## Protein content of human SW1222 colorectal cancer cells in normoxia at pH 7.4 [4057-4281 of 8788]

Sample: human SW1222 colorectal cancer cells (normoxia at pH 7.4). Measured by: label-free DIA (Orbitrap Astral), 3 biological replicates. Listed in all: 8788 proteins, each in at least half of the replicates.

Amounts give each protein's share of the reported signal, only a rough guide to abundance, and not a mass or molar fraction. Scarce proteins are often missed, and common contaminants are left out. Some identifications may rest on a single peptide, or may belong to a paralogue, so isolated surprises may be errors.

- BAZ2A  16 ppm
- C1D  16 ppm
- RNASEH1  16 ppm
- YJU2  16 ppm
- EPHB4  16 ppm
- STEAP3  16 ppm
- GGA2  16 ppm
- TRIM26  15 ppm
- CMTR1  15 ppm
- HDAC6  15 ppm
- BOD1L1  15 ppm
- CBX8  15 ppm
- LRP1  15 ppm
- SDR39U1  15 ppm
- PLCG1  15 ppm
- SASS6  15 ppm
- SETD3  15 ppm
- CDC34  15 ppm
- KIF20A  15 ppm
- S100A9  15 ppm
- DDX52  15 ppm
- LTN1  15 ppm
- FAM53C  15 ppm
- PDLIM2  15 ppm
- EPS8L1  15 ppm
- SYNRG  15 ppm
- COMMD1  15 ppm
- DENND10  15 ppm
- USP11  15 ppm
- OAS1  15 ppm
- MTFMT  15 ppm
- CHTF18  15 ppm
- ATF7IP  15 ppm
- PHF10  15 ppm
- STBD1  15 ppm
- LYPLAL1  15 ppm
- GPX4  15 ppm
- CCDC12  15 ppm
- ZFYVE16  15 ppm
- DCAF8  15 ppm
- LCP1  15 ppm
- CNOT6  15 ppm
- ARHGAP35  15 ppm
- VPS45  15 ppm
- CNOT8  15 ppm
- MICAL1  15 ppm
- SLMAP  15 ppm
- ZMYM3  15 ppm
- OBI1  15 ppm
- HOMEZ  15 ppm
- PLCH1  15 ppm
- TBCD  15 ppm
- NTMT1  15 ppm
- HOOK3  15 ppm
- CRIPT  15 ppm
- DHX33  15 ppm
- ZFAND5  15 ppm
- CYBC1  15 ppm
- PUS3  15 ppm
- GAL3ST2  15 ppm
- STX18  15 ppm
- TCEAL4  15 ppm
- DUSP11  15 ppm
- ADGB  15 ppm
- DCUN1D5  15 ppm
- HAUS6  15 ppm
- ELP3  15 ppm
- NMRAL1  15 ppm
- REPS1  15 ppm
- DICER1  15 ppm
- FLYWCH1  15 ppm
- TM9SF2  15 ppm
- LRRC1  15 ppm
- NUF2  15 ppm
- VAC14  15 ppm
- INTS11  15 ppm
- MORF4L2  15 ppm
- TMEM209  15 ppm
- USP28  15 ppm
- SPAST  15 ppm
- NADK2  15 ppm
- CLCN7  15 ppm
- MPI  15 ppm
- XPC  15 ppm
- LYSMD2  15 ppm
- NSMAF  15 ppm
- LPCAT2  15 ppm
- YBX2  15 ppm
- RANBP9  15 ppm
- PLEKHA7  15 ppm
- MRPS25  15 ppm
- GPCPD1  15 ppm
- GPRC5A  15 ppm
- DOCK9  15 ppm
- SEL1L3  15 ppm
- HMMR  15 ppm
- SCAF1  15 ppm
- VEZF1  15 ppm
- BIRC2  15 ppm
- MOCS2  15 ppm
- TIMM29  15 ppm
- GLE1  15 ppm
- ZSCAN29  15 ppm
- RNF13  15 ppm
- TSEN34  15 ppm
- GLRX5  15 ppm
- PPIL4  15 ppm
- CDIPT  15 ppm
- RNF220  15 ppm
- MTG1  15 ppm
- LRRFIP2  15 ppm
- ISYNA1  15 ppm
- ERCC5  15 ppm
- TDP2  15 ppm
- FYTTD1  15 ppm
- KLHDC4  15 ppm
- ZNF532  15 ppm
- POC5  15 ppm
- NCKIPSD  15 ppm
- ABCB7  15 ppm
- CENPC  15 ppm
- ATR  15 ppm
- PDLIM7  15 ppm
- SLC2A1  15 ppm
- CEP97  15 ppm
- MRPL40  15 ppm
- AURKAIP1  15 ppm
- RELL1  15 ppm
- C2orf49  15 ppm
- TNIP1  15 ppm
- ZFAND1  15 ppm
- LATS1  15 ppm
- ESF1  15 ppm
- PPP1R21  15 ppm
- ECD  15 ppm
- PRORP  14 ppm
- CFAP298  14 ppm
- RIN1  14 ppm
- HIP1  14 ppm
- PRMT7  14 ppm
- TOX4  14 ppm
- COL1A1  14 ppm
- GLUL  14 ppm
- CGGBP1  14 ppm
- SWAP70  14 ppm
- PLEKHF2  14 ppm
- ARHGEF10L  14 ppm
- SLC25A29  14 ppm
- TADA2B  14 ppm
- ITSN2  14 ppm
- MTRR  14 ppm
- DENND4B  14 ppm
- PIP4K2A  14 ppm
- AMDHD2  14 ppm
- OS9  14 ppm
- ERGIC1  14 ppm
- NR2C2AP  14 ppm
- CAPS  14 ppm
- MCUR1  14 ppm
- RO60  14 ppm
- RNASEH2B  14 ppm
- STAT6  14 ppm
- INO80C  14 ppm
- YRDC  14 ppm
- ELP2  14 ppm
- GOLM2  14 ppm
- PALS2  14 ppm
- SYNJ2  14 ppm
- ZNF324  14 ppm
- SLPI  14 ppm
- PMS1  14 ppm
- ABRAXAS2  14 ppm
- DPP7  14 ppm
- HS1BP3  14 ppm
- SAMD1  14 ppm
- BARGIN  14 ppm
- FNBP4  14 ppm
- ARFGEF2  14 ppm
- NACC1  14 ppm
- SLC35E1  14 ppm
- MUTYH  14 ppm
- TRMT61B  14 ppm
- ARFRP1  14 ppm
- CAMKK2  14 ppm
- RHBDF1  14 ppm
- CHST14  14 ppm
- CDC45  14 ppm
- NT5DC2  14 ppm
- PRUNE1  14 ppm
- ANKMY2  14 ppm
- RANBP10  14 ppm
- RAB33B  14 ppm
- GLT8D1  14 ppm
- LAMA3  14 ppm
- ARNT  14 ppm
- ATL1  14 ppm, seen in 2 of 3
- TRIM27  14 ppm
- ZNF644  14 ppm
- SIRT1  14 ppm
- MVK  14 ppm
- SARG  14 ppm
- ATG9A  14 ppm
- BRCC3  14 ppm
- SURF2  14 ppm
- STX17  14 ppm
- UHRF2  14 ppm
- STX8  14 ppm
- TOP3A  14 ppm
- TPRG1L  14 ppm
- ANKRD27  14 ppm
- TLK2  14 ppm
- FKBP9  14 ppm
- RNF121  14 ppm
- SPATS2  14 ppm
- AFAP1  14 ppm
- PPFIBP1  14 ppm
- NAGK  14 ppm
- ARFGAP1  14 ppm
- SLC1A4  14 ppm
- DGCR8  14 ppm
- ALKBH4  14 ppm
- ITGAV  14 ppm
- GSE1  14 ppm
- STAM2  14 ppm
- RPP38  14 ppm